# Cricetulus griseus I79_000350 – Succinyl-CoA ligase

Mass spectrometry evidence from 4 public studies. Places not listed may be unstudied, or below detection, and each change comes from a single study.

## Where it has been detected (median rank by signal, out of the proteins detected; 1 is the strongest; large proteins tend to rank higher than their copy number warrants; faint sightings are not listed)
* CHO-K1GS cells	#240 of 4700 (1 study)
* CHO-K1 cells	#1000 of 4400 (3 studies, 500 to 1100)

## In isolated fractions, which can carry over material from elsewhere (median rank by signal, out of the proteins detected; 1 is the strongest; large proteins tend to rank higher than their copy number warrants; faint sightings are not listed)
* CHO cells, subcellular fractions pooled	#460 of 4600 (1 study)